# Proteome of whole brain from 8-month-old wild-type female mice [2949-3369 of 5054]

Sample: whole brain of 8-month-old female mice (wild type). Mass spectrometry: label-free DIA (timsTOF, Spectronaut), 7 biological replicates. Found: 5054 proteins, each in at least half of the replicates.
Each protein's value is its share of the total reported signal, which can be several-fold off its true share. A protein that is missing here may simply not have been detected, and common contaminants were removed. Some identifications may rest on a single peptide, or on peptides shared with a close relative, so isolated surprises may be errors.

| Gene name | Name | Amount (ppm) |
| --- | --- | --- |
| Abhd17a | Alpha/beta hydrolase domain-containing protein 17A | 26 |
| Naa25 | N-alpha-acetyltransferase 25, NatB auxiliary subunit | 25 |
| Smu1 | WD40 repeat-containing protein SMU1 | 25 |
| Sestd1 | SEC14 domain and spectrin repeat-containing protein 1 | 25 |
| Pick1 | PRKCA-binding protein | 25 |
| Acox1 | Peroxisomal acyl-coenzyme A oxidase 1 | 25 |
| Eif2b3 | Eukaryotic translation initiation factor 2B, subunit 3 | 25 |
| Lyrm4 | LYR motif-containing protein 4 | 25 |
| Chkb | Choline/ethanolamine kinase | 25 |
| Sez6l | Seizure 6-like protein | 25 |
| Nudt10/Nudt11 | Diphosphoinositol polyphosphate phosphohydrolase 3-alpha | 25 |
| Cyth1 | Cytohesin-1 | 25 |
| Acsl4 | Long-chain-fatty-acid--CoA ligase 4 | 25 |
| Rgs17 | Regulator of G-protein-signaling 17 | 25 |
| Mipep | Mitochondrial intermediate peptidase | 25 |
| Mtfr1l | Mitochondrial fission regulator 1-like | 25 |
| Pars2 | Probable proline--tRNA ligase, mitochondrial | 25 |
| Atl3 | Atlastin-3 | 25 |
| Copz1 | Coatomer subunit zeta-1 | 25 |
| Eif2a | Eukaryotic translation initiation factor 2A | 25 |
| Aamdc | Mth938 domain-containing protein | 25 |
| Cul4b | Cullin-4B | 25 |
| Gcg | Pro-glucagon | 25 |
| Rab30 | Ras-related protein Rab-30 | 25 |
| Tango2 | Transport and Golgi organization 2 homolog | 25 |
| Gde1 | Glycerophosphodiester phosphodiesterase 1 | 25 |
| Papss1 | Bifunctional 3'-phosphoadenosine 5'-phosphosulfate synthase 1 | 25 |
| Bcat2 | Branched-chain-amino-acid aminotransferase, mitochondrial | 25 |
| Ik | Protein Red | 25 |
| Ctps1 | CTP synthase 1 | 25 |
| Mrps23 | Small ribosomal subunit protein mS23 | 25 |
| Grid2ip | Delphilin | 25 |
| Prmt8 | Protein arginine N-methyltransferase 8 | 25 |
| Jcad | Junctional cadherin 5-associated protein | 25 |
| Hecw1 | E3 ubiquitin-protein ligase HECW1 | 25 |
| Kcnip2 | A-type potassium channel modulatory protein KCNIP2 | 25 |
| Kcna2 | Potassium voltage-gated channel subfamily A member 2 | 25 |
| Msi2 | RNA-binding protein Musashi homolog 2 | 25 |
| Miga2 | Mitoguardin 2 | 25 |
| Selenoo | Protein adenylyltransferase SelO, mitochondrial | 25 |
| Srsf10 | Serine/arginine-rich splicing factor 10 | 25 |
| Abca2 | ATP-binding cassette sub-family A member 2 | 25 |
| Dynll2 | Dynein light chain 2, cytoplasmic | 25 |
| Prkra | Interferon-inducible double-stranded RNA-dependent protein kinase activator A | 25 |
| Csk | Tyrosine-protein kinase CSK | 25 |
| Tbck | TBC domain-containing protein kinase-like protein | 25 |
| Gabrb3 | Gamma-aminobutyric acid receptor subunit beta-3 | 25 |
| Wdr11 | WD repeat-containing protein 11 | 25 |
| Lpgat1 | Acyl-CoA:lysophosphatidylglycerol acyltransferase 1 | 25 |
| Sorcs2 | VPS10 domain-containing receptor SorCS2 | 25 |
| Dctn6 | Dynactin subunit 6 | 25 |
| Samhd1 | Deoxynucleoside triphosphate triphosphohydrolase SAMHD1 | 25 |
| Mrpl37 | Large ribosomal subunit protein mL37 | 25 |
| Rbsn | Rabenosyn-5 | 25 |
| Sepsecs | O-phosphoseryl-tRNA(Sec) selenium transferase | 25 |
| Letmd1 | LETM1 domain-containing protein 1 | 24 |
| Bcap31 | B-cell receptor-associated protein 31 | 24 |
| Nup98 | Nuclear pore complex protein Nup98-Nup96 | 24 |
| Chd5 | Chromodomain-helicase-DNA-binding protein 5 | 24 |
| Ndufaf5 | Arginine-hydroxylase NDUFAF5, mitochondrial | 24 |
| Serpinb9 | Leukocyte elastase inhibitor | 24 |
| Cbx5 | Chromobox protein homolog 5 | 24 |
| Nipsnap3b | Protein NipSnap homolog 3B | 24 |
| Ppip5k1 | Inositol hexakisphosphate and diphosphoinositol-pentakisphosphate kinase 1 | 24 |
| Tpm3-rs7 | Tropomyosin 3, related sequence 7 | 24 |
| Calcoco1 | Calcium-binding and coiled-coil domain-containing protein 1 | 24 |
| Nde1 | Nuclear distribution protein nudE homolog 1 | 24 |
| Mtss2 | Protein MTSS 2 | 24 |
| Gstm2 | Glutathione S-transferase Mu 2 | 24 |
| Fam177a1 | Protein FAM177A1 | 24 |
| Rin1 | Ras and Rab interactor 1 | 24 |
| Prelp | Prolargin | 24 |
| Emc7 | Endoplasmic reticulum membrane protein complex subunit 7 | 24 |
| Fbl | rRNA 2'-O-methyltransferase fibrillarin | 24 |
| Cbs | Cystathionine beta-synthase | 24 |
| Aifm3 | Apoptosis-inducing factor 3 | 24 |
| Gldc | Glycine dehydrogenase (decarboxylating), mitochondrial | 24 |
| Trappc5 | Trafficking protein particle complex subunit 5 | 24 |
| Luc7l | Putative RNA-binding protein Luc7-like 1 | 24 |
| Sel1l | Protein sel-1 homolog 1 | 24 |
| Serpini1 | Neuroserpin | 24 |
| Atg9a | Autophagy-related protein 9A | 24 |
| Fam210a | Protein FAM210A | 24 |
| Nup205 | Nucleoporin 205 | 24 |
| Luc7l3 | Luc7-like protein 3 | 24 |
| Elmo1 | Engulfment and cell motility protein 1 | 24 |
| Tmsb4x | Thymosin beta-4 | 24 |
| Ppp1r12c | Protein phosphatase 1 regulatory subunit 12C | 24 |
| Mtap | S-methyl-5'-thioadenosine phosphorylase | 24 |
| Srp54 | Signal recognition particle subunit SRP54 | 24 |
| Col1a2 | Collagen alpha-2(I) chain | 24 |
| Ptpre | Receptor-type tyrosine-protein phosphatase epsilon | 24 |
| Fdx2 | Ferredoxin-2, mitochondrial | 24 |
| Ube4b | Ubiquitin conjugation factor E4 B | 24 |
| Uqcc2 | Ubiquinol-cytochrome c reductase complex assembly factor 2 | 24 |
| Emd | Emerin | 24 |
| Ufl1 | E3 UFM1-protein ligase 1 | 24 |
| Evl | Ena/VASP-like protein | 24 |
| Stat1 | Signal transducer and activator of transcription 1 | 24 |
| Abcg2 | Broad substrate specificity ATP-binding cassette transporter ABCG2 | 24 |
| Hebp1 | Heme-binding protein 1 | 24 |
| Mrps28 | Small ribosomal subunit protein bS1m | 24 |
| Aqp4 | Aquaporin-4 | 24 |
| Pmch | Pro-MCH | 24 |
| Efr3a | Protein EFR3 homolog A | 24 |
| Dpm1 | Dolichol-phosphate mannosyltransferase subunit 1 | 24 |
| Kpna6 | Importin subunit alpha-7 | 24 |
| Pdlim1 | PDZ and LIM domain protein 1 | 24 |
| Srsf5 | Serine/arginine-rich splicing factor 5 | 24 |
| Nmt2 | Glycylpeptide N-tetradecanoyltransferase 2 | 23 |
| Hnmt | Histamine N-methyltransferase | 23 |
| Poglut1 | Protein O-glucosyltransferase 1 | 23 |
| Rimoc1 | RAB7A-interacting MON1-CCZ1 complex subunit 1 | 23 |
| Commd2 | COMM domain-containing protein 2 | 23 |
| Fkbp1b | Peptidyl-prolyl cis-trans isomerase FKBP1B | 23 |
| Slc25a51 | Mitochondrial nicotinamide adenine dinucleotide transporter SLC25A51 | 23 |
| Ccny | Cyclin-Y | 23 |
| Mri1 | Methylthioribose-1-phosphate isomerase | 23 |
| Prpf6 | Pre-mRNA-processing factor 6 | 23 |
| Nherf2 | Na(+)/H(+) exchange regulatory cofactor NHE-RF2 | 23 |
| Lgi2 | Leucine-rich repeat LGI family member 2 | 23 |
| Ptcd3 | Small ribosomal subunit protein mS39 | 23 |
| Prpf40a | Pre-mRNA-processing factor 40 homolog A | 23 |
| Stx8 | Syntaxin-8 | 23 |
| Smarca5 | SWI/SNF-related matrix-associated actin-dependent regulator of chromatin subfamily A member 5 | 23 |
| Nsun2 | RNA cytosine C(5)-methyltransferase NSUN2 | 23 |
| Stt3a | Dolichyl-diphosphooligosaccharide--protein glycosyltransferase subunit STT3A | 23 |
| Timm10b | Mitochondrial import inner membrane translocase subunit Tim10 B | 23 |
| Ostf1 | Osteoclast-stimulating factor 1 | 23 |
| Fam131b | Protein FAM131B | 23 |
| Snrpb/Snrpn | Small nuclear ribonucleoprotein-associated protein B | 23 |
| Cbarp | Voltage-dependent calcium channel beta subunit-associated regulatory protein | 23 |
| Ahnak2 | AHNAK nucleoprotein 2 | 23 |
| F8a1 | 40-kDa huntingtin-associated protein | 23 |
| Stum | Protein stum homolog | 23 |
| Tmem43 | Transmembrane protein 43 | 23 |
| Uckl1 | Uridine-cytidine kinase-like 1 | 23 |
| Lmtk2 | Serine/threonine-protein kinase LMTK2 | 23 |
| Svip | Small VCP/p97-interacting protein | 23 |
| Cpne9 | Copine-9 | 23 |
| Map3k5 | Mitogen-activated protein kinase kinase kinase 5 | 23 |
| Ncoa5 | Nuclear receptor coactivator 5 | 23 |
| Tph2 | Tryptophan 5-hydroxylase 2 | 23 |
| Strip2 | Striatin-interacting proteins 2 | 23 |
| Sars2 | Serine--tRNA ligase, mitochondrial | 23 |
| Ephb2 | Ephrin type-B receptor 2 | 23 |
| Lrsam1 | E3 ubiquitin-protein ligase LRSAM1 | 23 |
| Fam171a1 | Family with sequence similarity 171, member A1 | 23 |
| Slc4a3 | Anion exchange protein 3 | 23 |
| Txndc12 | Thioredoxin domain-containing protein 12 | 23 |
| Cacna1b | Voltage-dependent N-type calcium channel subunit alpha-1B | 23 |
| Ist1 | IST1 homolog | 23 |
| Rprd1a | Regulation of nuclear pre-mRNA domain-containing protein 1A | 23 |
| Sphk2 | Sphingosine kinase 2 | 23 |
| Dtd1 | D-aminoacyl-tRNA deacylase 1 | 23 |
| Sec23b | Protein transport protein Sec23B | 23 |
| Pcbp3 | Poly(rC)-binding protein 3 | 23 |
| Fn3k | Fructosamine-3-kinase | 23 |
| Emc3 | ER membrane protein complex subunit 3 | 23 |
| Esyt2 | Extended synaptotagmin-2 | 23 |
| Lrrtm1 | Leucine-rich repeat transmembrane neuronal protein 1 | 23 |
| Cnnm1 | Metal transporter CNNM1 | 23 |
| Ankrd13d | Ankyrin repeat domain-containing protein 13D | 23 |
| Snx16 | Sorting nexin-16 | 23 |
| Kcnj10 | ATP-sensitive inward rectifier potassium channel 10 | 23 |
| Gga3 | ADP-ribosylation factor-binding protein GGA3 | 23 |
| Bckdhb | 2-oxoisovalerate dehydrogenase subunit beta, mitochondrial | 23 |
| Crbn | Protein cereblon | 23 |
| Evi5l | Ecotropic viral integration site 5-like | 23 |
| Crtac1 | Cartilage acidic protein 1 | 23 |
| Dcakd | Dephospho-CoA kinase domain-containing protein | 23 |
| Creld1 | Protein disulfide isomerase Creld1 | 22 |
| Ppil1 | Peptidyl-prolyl cis-trans isomerase-like 1 | 22 |
| Hddc2 | 5'-deoxynucleotidase HDDC2 | 22 |
| Herc1 | HECT and RLD domain-containing E3 ubiquitin protein ligase family member 1 | 22 |
| Lars2 | Probable leucine--tRNA ligase, mitochondrial | 22 |
| Ublcp1 | Ubiquitin-like domain-containing CTD phosphatase 1 | 22 |
| Frrs1l | DOMON domain-containing protein FRRS1L | 22 |
| Ddx23 | RNA helicase | 22 |
| Apbb1 | Amyloid beta precursor protein binding family B member 1 | 22 |
| Rufy1 | RUN and FYVE domain-containing protein 1 | 22 |
| Asphd2 | Aspartate beta-hydroxylase domain-containing protein 2 | 22 |
| Rbm8a | RNA-binding protein 8A | 22 |
| Dnajc3 | DnaJ homolog subfamily C member 3 | 22 |
| Tiam2 | Rho guanine nucleotide exchange factor TIAM2 | 22 |
| Frmd8 | FERM domain-containing protein 8 | 22 |
| Tbcel | Tubulin-specific chaperone cofactor E-like protein | 22 |
| Tubgcp3 | Gamma-tubulin complex component 3 | 22 |
| Metap1 | Methionine aminopeptidase 1 | 22 |
| Glyr1 | Glyoxylate reductase 1 homolog | 22 |
| Vps8 | Vacuolar protein sorting-associated protein 8 homolog | 22 |
| Sorl1 | Sortilin-related receptor | 22 |
| Gba2 | Non-lysosomal glucosylceramidase | 22 |
| Pex5 | Peroxisomal targeting signal 1 receptor | 22 |
| Rbm25 | RNA-binding protein 25 | 22 |
| Xrn2 | 5'-3' exoribonuclease 2 | 22 |
| Lamp5 | Lysosome-associated membrane glycoprotein 5 | 22 |
| Scn1b | Sodium channel regulatory subunit beta-1 | 22 |
| Lin7b | Protein lin-7 homolog B | 22 |
| Son | Protein SON | 22 |
| Hddc3 | Guanosine-3',5'-bis(diphosphate) 3'-pyrophosphohydrolase MESH1 | 22 |
| Scly | Selenocysteine lyase | 22 |
| Rab24 | Ras-related protein Rab-24 | 22 |
| Fads2 | Acyl-CoA 6-desaturase | 22 |
| Folh1 | Glutamate carboxypeptidase 2 | 22 |
| Snw1 | SNW domain-containing protein 1 | 22 |
| Gmppa | Mannose-1-phosphate guanylyltransferase regulatory subunit alpha | 22 |
| Mtss1 | Protein MTSS 1 | 22 |
| Prickle2 | Prickle-like protein 2 | 22 |
| Tigar | Fructose-2,6-bisphosphatase TIGAR | 22 |
| Birc6 | Dual E2 ubiquitin-conjugating enzyme/E3 ubiquitin-protein ligase BIRC6 | 22 |
| Pds5b | Sister chromatid cohesion protein PDS5 homolog B | 22 |
| Sumo1 | Small ubiquitin-related modifier 1 | 22 |
| Rap1b | Ras-related protein Rap-1b | 22 |
| Taok1 | Serine/threonine-protein kinase TAO1 | 22 |
| Arsa | Arylsulfatase A | 22 |
| Mlycd | Malonyl-CoA decarboxylase, mitochondrial | 22 |
| Tomm20 | Mitochondrial import receptor subunit TOM20 homolog | 22 |
| Trappc6b | Trafficking protein particle complex subunit 6B | 22 |
| Slc25a10 | Mitochondrial dicarboxylate carrier | 22 |
| Scrib | Protein scribble homolog | 22 |
| Zzef1 | Zinc finger ZZ-type and EF-hand domain-containing protein 1 | 22 |
| Osbpl2 | Oxysterol-binding protein-related protein 2 | 21 |
| Mlst8 | Target of rapamycin complex subunit LST8 | 21 |
| Tubgcp2 | Gamma-tubulin complex component 2 | 21 |
| Apool | MICOS complex subunit Mic27 | 21 |
| Txn2 | Thioredoxin, mitochondrial | 21 |
| Mrpl43 | Large ribosomal subunit protein mL43 | 21 |
| Ppp2r2c | Serine/threonine-protein phosphatase 2A 55 kDa regulatory subunit B gamma isoform | 21 |
| Magi3 | Membrane-associated guanylate kinase, WW and PDZ domain-containing protein 3 | 21 |
| Elmod1 | ELMO domain-containing protein 1 | 21 |
| Araf | Serine/threonine-protein kinase A-Raf | 21 |
| Bcl2l13 | Bcl-2-like protein 13 | 21 |
| Acp2 | Lysosomal acid phosphatase | 21 |
| Otud6b | Deubiquitinase OTUD6B | 21 |
| Apba1 | Amyloid-beta A4 precursor protein-binding family A member 1 | 21 |
| Raly | RNA-binding protein Raly | 21 |
| Elavl4 | ELAV-like protein 4 | 21 |
| Gfus | GDP-L-fucose synthase | 21 |
| Mcam | Cell surface glycoprotein MUC18 | 21 |
| Amer2 | APC membrane recruitment protein 2 | 21 |
| Itm2c | Integral membrane protein 2C | 21 |
| Ptbp1 | Polypyrimidine tract-binding protein 1 | 21 |
| Gprin3 | G protein-regulated inducer of neurite outgrowth 3 | 21 |
| Tomm40l | Mitochondrial import receptor subunit TOM40B | 21 |
| Iba57 | Iron-sulfur cluster assembly factor IBA57, mitochondrial | 21 |
| Nqo2 | Ribosyldihydronicotinamide dehydrogenase [quinone] | 21 |
| Gna12 | Guanine nucleotide-binding protein subunit alpha-12 | 21 |
| Dnajb11 | DnaJ homolog subfamily B member 11 | 21 |
| Mrpl58 | Large ribosomal subunit protein mL62 | 21 |
| Osbp2 | Oxysterol-binding protein 2 | 21 |
| Pak5 | Serine/threonine-protein kinase PAK 5 | 21 |
| Nudt16l1 | Tudor-interacting repair regulator protein | 21 |
| Pals1 | Protein PALS1 | 21 |
| Fntb | Protein farnesyltransferase subunit beta | 21 |
| Clcn6 | H(+)/Cl(-) exchange transporter 6 | 21 |
| Mrpl45 | Large ribosomal subunit protein mL45 | 21 |
| Carm1 | Histone-arginine methyltransferase CARM1 | 21 |
| Fbxo7 | F-box only protein 7 | 21 |
| Mlc1 | Membrane protein MLC1 | 21 |
| Pam16 | Mitochondrial import inner membrane translocase subunit TIM16 | 21 |
| Pcbd1 | Pterin-4-alpha-carbinolamine dehydratase | 21 |
| Spon1 | Spondin-1 | 21 |
| Hdhd5 | Haloacid dehalogenase-like hydrolase domain-containing 5 | 21 |
| Ubash3b | Ubiquitin-associated and SH3 domain-containing protein B | 21 |
| Cdc16 | Cell division cycle protein 16 homolog | 21 |
| Cbl | E3 ubiquitin-protein ligase CBL | 21 |
| Cherp | Calcium homeostasis endoplasmic reticulum protein | 21 |
| Dnajc8 | DnaJ homolog subfamily C member 8 | 21 |
| Reep2 | Receptor expression-enhancing protein 2 | 21 |
| Anpep | Aminopeptidase N | 21 |
| Ufsp2 | Ufm1-specific protease 2 | 21 |
| Itih5 | Inter-alpha-trypsin inhibitor heavy chain H5 | 21 |
| Grsf1 | G-rich sequence factor 1 | 21 |
| Gramd1b | Protein Aster-B | 21 |
| Ptprj | Receptor-type tyrosine-protein phosphatase eta | 21 |
| Myo1c | Unconventional myosin-Ic | 20 |
| Anapc4 | Anaphase-promoting complex subunit 4 | 20 |
| Pkia | cAMP-dependent protein kinase inhibitor alpha | 20 |
| Lpcat4 | Lysophospholipid acyltransferase LPCAT4 | 20 |
| Slc4a7 | Anion exchange protein | 20 |
| Enoph1 | Enolase-phosphatase E1 | 20 |
| Amdhd2 | N-acetylglucosamine-6-phosphate deacetylase | 20 |
| Tmem14c | Transmembrane protein 14C | 20 |
| Spcs2 | Signal peptidase complex subunit 2 | 20 |
| Agfg2 | Arf-GAP domain and FG repeat-containing protein 2 | 20 |
| Tm9sf4 | Transmembrane 9 superfamily member 4 | 20 |
| Lclat1 | Lysocardiolipin acyltransferase 1 | 20 |
| Pcdhga12 | Protocadherin gamma A12 | 20 |
| Spata2l | Spermatogenesis-associated protein 2-like protein | 20 |
| Prkaa2 | 5'-AMP-activated protein kinase catalytic subunit alpha-2 | 20 |
| Fgf12 | Fibroblast growth factor 12 | 20 |
| Slc7a5 | Large neutral amino acids transporter small subunit 1 | 20 |
| Cep76 | Centrosomal protein of 76 kDa | 20 |
| Srsf6 | Serine/arginine-rich splicing factor 6 | 20 |
| Mvk | Mevalonate kinase | 20 |
| U2af1l4 | Splicing factor U2AF 26 kDa subunit | 20 |
| Comtd1 | Catechol O-methyltransferase domain-containing protein 1 | 20 |
| Vps36 | Vacuolar protein-sorting-associated protein 36 | 20 |
| Eif5b | Eukaryotic translation initiation factor 5B | 20 |
| Cacng3 | Voltage-dependent calcium channel gamma-3 subunit | 20 |
| Ylpm1 | YLP motif-containing protein 1 | 20 |
| Ptrh2 | Peptidyl-tRNA hydrolase 2, mitochondrial | 20 |
| Arl1 | ADP-ribosylation factor-like protein 1 | 20 |
| Rgs10 | Regulator of G-protein signaling 10 | 20 |
| Trappc2l | Trafficking protein particle complex subunit 2-like protein | 20 |
| Tmco1 | Calcium load-activated calcium channel | 20 |
| Golga7 | Golgin subfamily A member 7 | 20 |
| Abhd17b | Alpha/beta hydrolase domain-containing protein 17B | 20 |
| Lysmd1 | LysM and putative peptidoglycan-binding domain-containing protein 1 | 20 |
| Znf207 | BUB3-interacting and GLEBS motif-containing protein ZNF207 | 20 |
| Pptc7 | Protein phosphatase PTC7 homolog | 20 |
| Dennd10 | DENN domain-containing protein 10 | 20 |
| Ptprg | Receptor-type tyrosine-protein phosphatase gamma | 20 |
| Ddhd1 | Phospholipase DDHD1 | 20 |
| Ssr4 | Translocon-associated protein subunit delta | 20 |
| Ogfod1 | Prolyl 3-hydroxylase OGFOD1 | 20 |
| Rbp1 | Retinol-binding protein 1 | 20 |
| Ap1s1 | AP-1 complex subunit sigma-1A | 20 |
| Tmem160 | Transmembrane protein 160 | 20 |
| Fbxl20 | F-box/LRR-repeat protein 20 | 20 |
| Ttl | Tubulin--tyrosine ligase | 20 |
| Mvd | Diphosphomevalonate decarboxylase | 20 |
| Arl15 | ADP-ribosylation factor-like protein 15 | 20 |
| Rab8b | Ras-related protein Rab-8B | 20 |
| Rlbp1 | Retinaldehyde-binding protein 1 | 20 |
| Susd2 | Sushi domain-containing protein 2 | 20 |
| Hccs | Holocytochrome c-type synthase | 20 |
| Pitpnm3 | Membrane-associated phosphatidylinositol transfer protein 3 | 20 |
| Surf1 | Surfeit locus protein 1 | 20 |
| Phospho1 | Phosphoethanolamine/phosphocholine phosphatase | 20 |
| S100a10 | Protein S100-A10 | 20 |
| Pcyt1b | Choline-phosphate cytidylyltransferase B | 20 |
| Golga2 | Golgin subfamily A member 2 | 20 |
| Trappc1 | Trafficking protein particle complex subunit 1 | 20 |
| Chid1 | Chitinase domain-containing protein 1 | 20 |
| Msto1 | Protein misato homolog 1 | 20 |
| Trmt112 | Multifunctional methyltransferase subunit TRM112-like protein | 20 |
| Ndufaf3 | NADH dehydrogenase [ubiquinone] 1 alpha subcomplex assembly factor 3 | 20 |
| Bcl2l1 | Bcl-2-like protein 1 | 20 |
| Chmp3 | Charged multivesicular body protein 3 | 20 |
| Bcar1 | Breast cancer anti-estrogen resistance protein 1 | 20 |
| Ncoa7 | Nuclear receptor coactivator 7 | 20 |
| Begain | Brain-enriched guanylate kinase-associated protein | 20 |
| Serpinh1 | Serpin H1 | 20 |
| Nudt5 | ADP-sugar pyrophosphatase | 20 |
| Prdx4 | Peroxiredoxin-4 | 20 |
| Lama4 | Laminin subunit alpha-4 | 20 |
| Naa10 | N-alpha-acetyltransferase 10 | 20 |
| Nup62 | Nuclear pore glycoprotein p62 | 19 |
| Nudcd1 | NudC domain-containing protein 1 | 19 |
| Stt3b | Dolichyl-diphosphooligosaccharide--protein glycosyltransferase subunit STT3B | 19 |
| Shtn1 | Shootin-1 | 19 |
| Ndufaf1 | Complex I intermediate-associated protein 30, mitochondrial | 19 |
| Psme2 | Proteasome activator complex subunit 2 | 19 |
| Cnot9 | CCR4-NOT transcription complex subunit 9 | 19 |
| Cmtr1 | Cap-specific mRNA (nucleoside-2'-O-)-methyltransferase 1 | 19 |
| Fam91a1 | Protein FAM91A1 | 19 |
| Uqcc1 | Ubiquinol-cytochrome c reductase complex assembly factor 1 | 19 |
| As3mt | Arsenite methyltransferase | 19 |
| Smarcd1 | SWI/SNF-related matrix-associated actin-dependent regulator of chromatin subfamily D member 1 | 19 |
| Scn8a | Sodium channel protein | 19 |
| Akap7 | A-kinase anchor protein 7 isoform alpha | 19 |
| Fam107b | Protein FAM107B | 19 |
| Ppp2r2d | Serine/threonine-protein phosphatase 2A 55 kDa regulatory subunit B delta isoform | 19 |
| Plxnc1 | Plexin-C1 | 19 |
| Rnf123 | E3 ubiquitin-protein ligase RNF123 | 19 |
| Wdr45 | WD repeat domain phosphoinositide-interacting protein 4 | 19 |
| Naga | Alpha-N-acetylgalactosaminidase | 19 |
| Tbc1d22b | TBC1 domain family, member 22B | 19 |
| Usp19 | Ubiquitin carboxyl-terminal hydrolase 19 | 19 |
| Prrc2a | Protein PRRC2A | 19 |
| Chd4 | Chromodomain-helicase-DNA-binding protein 4 | 19 |
| Spock2 | Testican-2 | 19 |
| 2410002F23Rik | RIKEN cDNA 2410002F23 gene | 19 |
| Cpped1 | Serine/threonine-protein phosphatase CPPED1 | 19 |
| Snx15 | Sorting nexin-15 | 19 |
| Celf1 | CUGBP Elav-like family member 1 | 19 |
| Bnip1 | Vesicle transport protein SEC20 | 19 |
| Lyplal1 | Lysophospholipase-like protein 1 | 19 |
| Tor1aip1 | Torsin-1A-interacting protein 1 | 19 |
| Vti1a | Vesicle transport through interaction with t-SNAREs homolog 1A | 19 |
| Rabep2 | Rab GTPase-binding effector protein 2 | 19 |
| Gfer | FAD-linked sulfhydryl oxidase ALR | 19 |
| Hdac4 | Histone deacetylase 4 | 19 |
| Ttpal | Alpha-tocopherol transfer protein-like | 19 |
| Ccdc127 | Coiled-coil domain-containing protein 127 | 19 |
| Hdac6 | Protein deacetylase HDAC6 | 19 |
| Erbin | Erbin | 19 |
| Lactb2 | Endoribonuclease LACTB2 | 19 |
| Csad | Cysteine sulfinic acid decarboxylase | 19 |
| Mcrip1 | Mapk-regulated corepressor-interacting protein 1 | 19 |
| Ankrd28 | Serine/threonine-protein phosphatase 6 regulatory ankyrin repeat subunit A | 19 |
| Atg16l1 | Autophagy-related protein 16-1 | 19 |
| Nup214 | Nuclear pore complex protein Nup214 | 19 |
| Gfpt1 | Glutamine--fructose-6-phosphate aminotransferase [isomerizing] 1 | 19 |
| Marchf5 | E3 ubiquitin-protein ligase MARCHF5 | 19 |
| Skic3 | Superkiller complex protein 3 | 19 |
| Micu1 | Calcium uptake protein 1, mitochondrial | 19 |
| Sart1 | U4/U6.U5 tri-snRNP-associated protein 1 | 19 |
| Nhlrc2 | NHL repeat-containing protein 2 | 19 |
| Rdh11 | Retinol dehydrogenase 11 | 19 |
| Gpr162 | Probable G-protein coupled receptor 162 | 19 |
| Lzts1 | Leucine zipper putative tumor suppressor 1 | 19 |
| Cog7 | Conserved oligomeric Golgi complex subunit 7 | 19 |
| Zmpste24 | CAAX prenyl protease 1 homolog | 19 |
| Snrpe | Small nuclear ribonucleoprotein E | 19 |
| Igbp1 | Immunoglobulin-binding protein 1 | 19 |
| Rmdn1 | Regulator of microtubule dynamics protein 1 | 19 |
| Tbc1d9b | TBC1 domain family member 9B | 19 |
| Wdr41 | WD repeat-containing protein 41 | 19 |
| Stk11 | Serine/threonine-protein kinase STK11 | 19 |
| Pdcd4 | Programmed cell death protein 4 | 19 |
| Mmaa | Methylmalonic aciduria type A homolog, mitochondrial | 19 |
| Mta2 | Metastasis-associated protein MTA2 | 19 |
| Gnb4 | Guanine nucleotide-binding protein subunit beta-4 | 19 |
| Ddx46 | Probable ATP-dependent RNA helicase DDX46 | 19 |
| Cdk18 | Cyclin-dependent kinase 18 | 19 |
| Mycbp | c-Myc-binding protein | 18 |
| Psmf1 | Proteasome inhibitor PI31 subunit | 18 |
| Plaat3 | Phospholipase A and acyltransferase 3 | 18 |